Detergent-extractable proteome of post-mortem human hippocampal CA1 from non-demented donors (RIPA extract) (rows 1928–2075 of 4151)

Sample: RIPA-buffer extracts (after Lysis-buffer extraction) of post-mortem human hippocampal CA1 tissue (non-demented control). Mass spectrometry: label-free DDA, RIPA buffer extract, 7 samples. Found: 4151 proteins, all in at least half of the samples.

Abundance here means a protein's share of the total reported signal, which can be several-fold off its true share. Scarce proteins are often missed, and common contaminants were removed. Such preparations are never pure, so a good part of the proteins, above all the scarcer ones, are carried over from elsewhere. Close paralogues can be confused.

SYNPO2 – Synaptopodin-2 | 27 ppm
MYO18A – Unconventional myosin-XVIIIa | 27 ppm
PRPH2 – Peripherin-2 | 27 ppm
FCSK – L-fucose kinase | 27 ppm
EMD – Emerin | 27 ppm
FBXO2 – F-box only protein 2 | 27 ppm
PEPD – Xaa-Pro dipeptidase | 27 ppm
PDCD6 – Programmed cell death protein 6 | 27 ppm
RBM12 – RNA-binding protein 12 | 27 ppm
APEX1 – DNA repair nuclease/redox regulator APEX1 | 27 ppm
SEMA7A – Semaphorin-7A | 27 ppm
STUM – Protein stum homolog | 27 ppm
ARHGDIB – Rho GDP-dissociation inhibitor 2 | 26 ppm
CDK2AP2 – Cyclin-dependent kinase 2-associated protein 2 | 26 ppm
SMC3 – Structural maintenance of chromosomes protein 3 | 26 ppm
UBQLN2 – Ubiquilin-2 | 26 ppm
USP5 – Ubiquitin carboxyl-terminal hydrolase 5 | 26 ppm
ABI2 – Abl interactor 2 | 26 ppm
CHORDC1 – Cysteine and histidine-rich domain-containing protein 1 | 26 ppm
SST – Somatostatin | 26 ppm
CAPZA1 – F-actin-capping protein subunit alpha-1 | 26 ppm
AFM – Afamin | 26 ppm
PTGR2 – Prostaglandin reductase 2 | 26 ppm
CSNK2A1 – Casein kinase II subunit alpha | 26 ppm
TXNDC5 – Thioredoxin domain-containing protein 5 | 26 ppm
RPL6 – Large ribosomal subunit protein eL6 | 26 ppm
HTRA2 – Serine protease HTRA2, mitochondrial | 26 ppm
BCAT1 – Branched-chain-amino-acid aminotransferase, cytosolic | 26 ppm
GNB4 – Guanine nucleotide-binding protein subunit beta-4 | 26 ppm
SERPINA6 – Corticosteroid-binding globulin | 26 ppm
EPHA4 – Ephrin type-A receptor 4 | 26 ppm
BTF3 – Transcription factor BTF3 | 26 ppm
SFT2D3 – Vesicle transport protein SFT2C | 26 ppm
FHL1 – Four and a half LIM domains protein 1 | 26 ppm
SNRNP200 – U5 small nuclear ribonucleoprotein 200 kDa helicase | 26 ppm
USP11 – Ubiquitin carboxyl-terminal hydrolase 11 | 26 ppm
RPL27 – Large ribosomal subunit protein eL27 | 26 ppm
UBE2M – NEDD8-conjugating enzyme Ubc12 | 26 ppm
GRPEL1 – GrpE protein homolog 1, mitochondrial | 26 ppm
CD82 – CD82 antigen | 26 ppm
RAB2A – Ras-related protein Rab-2A | 26 ppm
ASL – Argininosuccinate lyase | 26 ppm
SUMO3 – Small ubiquitin-related modifier 3 | 26 ppm
MAPK3 – Mitogen-activated protein kinase 3 | 26 ppm
LPCAT1 – Lysophosphatidylcholine acyltransferase 1 | 26 ppm
CMTM5 – CKLF-like MARVEL transmembrane domain-containing protein 5 | 26 ppm
KRT19 – Keratin, type I cytoskeletal 19 | 26 ppm
PABPC1 – Polyadenylate-binding protein 1 | 26 ppm
PACSIN2 – Protein kinase C and casein kinase substrate in neurons protein 2 | 26 ppm
ANK1 – Ankyrin-1 | 26 ppm
ENOPH1 – Enolase-phosphatase E1 | 25 ppm
NDUFB4 – NADH dehydrogenase [ubiquinone] 1 beta subcomplex subunit 4 | 25 ppm
GDE1 – Glycerophosphodiester phosphodiesterase 1 | 25 ppm
PRRC2A – Protein PRRC2A | 25 ppm
APOOL – MICOS complex subunit MIC27 | 25 ppm
AP3M2 – AP-3 complex subunit mu-2 | 25 ppm
CYB5A – Cytochrome b5 | 25 ppm
COL6A3 – Collagen alpha-3(VI) chain | 25 ppm
NUDT14 – Uridine diphosphate glucose pyrophosphatase NUDT14 | 25 ppm
TERF2IP – Telomeric repeat-binding factor 2-interacting protein 1 | 25 ppm
RAD21 – Double-strand-break repair protein rad21 homolog | 25 ppm
HSD17B2 – 17-beta-hydroxysteroid dehydrogenase type 2 | 25 ppm
LANCL2 – LanC-like protein 2 | 25 ppm
SHROOM2 – Protein Shroom2 | 25 ppm
GABARAPL1 – Gamma-aminobutyric acid receptor-associated protein-like 1 | 25 ppm
PTPA – Serine/threonine-protein phosphatase 2A activator | 25 ppm
CLASP1 – CLIP-associating protein 1 | 25 ppm
TM7SF2 – Delta(14)-sterol reductase TM7SF2 | 25 ppm
NT5C – 5'(3')-deoxyribonucleotidase, cytosolic type | 25 ppm
RPS11 – Small ribosomal subunit protein uS17 | 25 ppm
CNN2 – Calponin-2 | 25 ppm
PRPS2 – Ribose-phosphate pyrophosphokinase 2 | 25 ppm
UBE2V2 – Ubiquitin-conjugating enzyme E2 variant 2 | 25 ppm
PTGES2 – Prostaglandin E synthase 2 | 25 ppm
DCLK2 – Serine/threonine-protein kinase DCLK2 | 24 ppm
WASHC3 – WASH complex subunit 3 | 24 ppm
RABGGTA – Geranylgeranyl transferase type-2 subunit alpha | 24 ppm
CAPN2 – Calpain-2 catalytic subunit | 24 ppm
TFRC – Transferrin receptor protein 1 | 24 ppm
EDIL3 – EGF-like repeat and discoidin I-like domain-containing protein 3 | 24 ppm
HDGFL3 – Hepatoma-derived growth factor-related protein 3 | 24 ppm
LSM8 – U6 snRNA-associated Sm-like protein LSm8 | 24 ppm
ECI1 – Enoyl-CoA delta isomerase 1, mitochondrial | 24 ppm
ALDOB – Fructose-bisphosphate aldolase B | 24 ppm
SERPINF1 – Pigment epithelium-derived factor | 24 ppm
PPP2R5C – Serine/threonine-protein phosphatase 2A 56 kDa regulatory subunit gamma isoform | 24 ppm
RPS20 – Small ribosomal subunit protein uS10 | 24 ppm
HMGN3 – High mobility group nucleosome-binding domain-containing protein 3 | 24 ppm
POFUT1 – GDP-fucose protein O-fucosyltransferase 1 | 24 ppm
IGHA1 – Immunoglobulin heavy constant alpha 1 | 24 ppm
PPM1A – Protein phosphatase 1A | 24 ppm
OTUB1 – Ubiquitin thioesterase OTUB1 | 24 ppm
TMEM205 – Transmembrane protein 205 | 24 ppm
SQOR – Sulfide:quinone oxidoreductase, mitochondrial | 24 ppm
PCYT2 – Ethanolamine-phosphate cytidylyltransferase | 24 ppm
GXYLT1 – Glucoside xylosyltransferase 1 | 24 ppm
DCTN4 – Dynactin subunit 4 | 24 ppm
KARS1 – Lysine--tRNA ligase | 24 ppm
UBQLN1 – Ubiquilin-1 | 24 ppm
DDX17 – Probable ATP-dependent RNA helicase DDX17 | 24 ppm
GTF2I – General transcription factor II-I | 24 ppm
TCERG1 – Transcription elongation regulator 1 | 24 ppm
LRP2 – Low-density lipoprotein receptor-related protein 2 | 23 ppm
RPL29 – Large ribosomal subunit protein eL29 | 23 ppm
LARS1 – Leucine--tRNA ligase, cytoplasmic | 23 ppm
CRYBB3 – Beta-crystallin B3 | 23 ppm
SHISA4 – Protein shisa-4 | 23 ppm
NPY – Pro-neuropeptide Y | 23 ppm
LONP1 – Lon protease homolog, mitochondrial | 23 ppm
SDHAF2 – Succinate dehydrogenase assembly factor 2, mitochondrial | 23 ppm
DNAJA2 – DnaJ homolog subfamily A member 2 | 23 ppm
GAD1 – Glutamate decarboxylase 1 | 23 ppm
CLGN – Calmegin | 23 ppm
PIN1 – Peptidyl-prolyl cis-trans isomerase NIMA-interacting 1 | 23 ppm
MYL12B – Myosin regulatory light chain 12B | 23 ppm
ZNF385A – Zinc finger protein 385A | 23 ppm
WDR54 – WD repeat-containing protein 54 | 23 ppm
PSPH – Phosphoserine phosphatase | 23 ppm
TMEM245 – Transmembrane protein 245 | 23 ppm
COA6 – Cytochrome c oxidase assembly factor 6 homolog | 23 ppm
PAM – Peptidyl-glycine alpha-amidating monooxygenase | 23 ppm
GLIPR2 – Golgi-associated plant pathogenesis-related protein 1 | 23 ppm
MTX2 – Metaxin-2 | 23 ppm
WDR47 – WD repeat-containing protein 47 | 23 ppm
ACYP1 – Acylphosphatase-1 | 23 ppm
PREPL – Prolyl endopeptidase-like | 23 ppm
PKIA – cAMP-dependent protein kinase inhibitor alpha | 23 ppm
AGFG1 – Arf-GAP domain and FG repeat-containing protein 1 | 23 ppm
OGFRL1 – Opioid growth factor receptor-like protein 1 | 23 ppm
ARFIP1 – Arfaptin-1 | 23 ppm
CDH20 – Cadherin-20 | 23 ppm
TMX4 – Thioredoxin-related transmembrane protein 4 | 23 ppm
SHANK2 – SH3 and multiple ankyrin repeat domains protein 2 | 23 ppm
EIF2S2 – Eukaryotic translation initiation factor 2 subunit 2 | 23 ppm
PGM5 – Phosphoglucomutase-like protein 5 | 23 ppm
GNB3 – Guanine nucleotide-binding protein G(I)/G(S)/G(T) subunit beta-3 | 23 ppm
BCKDHA – 2-oxoisovalerate dehydrogenase subunit alpha, mitochondrial | 23 ppm
ATP8A2 – Phospholipid-transporting ATPase IB | 23 ppm
GBA1 – Lysosomal acid glucosylceramidase | 23 ppm
ZYX – Zyxin | 22 ppm
DNPH1 – 5-hydroxymethyl-dUMP N-hydrolase | 22 ppm
SELENOF – Selenoprotein F | 22 ppm
COPS3 – COP9 signalosome complex subunit 3 | 22 ppm
SRSF1 – Serine/arginine-rich splicing factor 1 | 22 ppm
SSR1 – Translocon-associated protein subunit alpha | 22 ppm
PLXNA4 – Plexin-A4 | 22 ppm
OLA1 – Obg-like ATPase 1 | 22 ppm
EIF5 – Eukaryotic translation initiation factor 5 | 22 ppm